# Homo sapiens RASGRF1 Ras-specific guanine nucleotide-releasing factor 1 [Q13972]

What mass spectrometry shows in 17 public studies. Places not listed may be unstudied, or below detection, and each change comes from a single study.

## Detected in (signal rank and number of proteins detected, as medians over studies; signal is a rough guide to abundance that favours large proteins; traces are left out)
- prefrontal cortex: #1500 of 8500 (1 study)
- placenta: #990 of 2500 (1 study)
- MO3.13 cells: #860 of 1600 (1 study)
- CA1 region of hippocampus: #1800 of 5300 (1 study)
- premotor cortex: #1700 of 3700 (1 study)
- white matter: #2700 of 6900 (1 study)
- cerebral cortex: #2400 of 5500 (3 studies, 2000 to 2900)
- adrenal gland: #2000 of 3600 (1 study)
- hippocampus: #2400 of 5000 (2 studies, 1700 to 3100)
- cerebellum: #2200 of 3800 (1 study)
- entorhinal cortex: #2900 of 4800 (1 study)
- pancreatic islets: #3600 of 6900 (1 study)
- temporal cortex: #3000 of 4800 (2 studies, 2500 to 3500)
- perirhinal cortex: #3200 of 4900 (1 study)
- NCI-H292 cells: #3900 of 6000 (1 study)
- hippocampal graft (Homo sapiens with Mus musculus): #4500 of 7600 (1 study)

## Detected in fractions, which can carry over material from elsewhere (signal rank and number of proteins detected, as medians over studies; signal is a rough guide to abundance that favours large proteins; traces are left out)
- angular gyrus, sarkosyl-insoluble fraction: #2000 of 7500 (1 study)

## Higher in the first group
- monocyte-derived myeloid cells from healthy human blood donors | CAF-induced MDSC vs immature dendritic cells | quantified only in CAF-induced MDSC (n=3)

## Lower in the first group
- laser-microdissected grey matter of temporal cortex from human post-mortem brain | semantic dementia vs non-demented controls | 1.5× (n=22)
- post-mortem middle temporal lobe grey matter from human donors | early-onset Alzheimer's disease vs age-matched cognitively unimpaired younger controls | 1.8× (n=11)

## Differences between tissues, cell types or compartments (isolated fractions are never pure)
- Homo sapiens | islets vs exocrine tissue, non-pregnant | quantified only in islet control (n=6)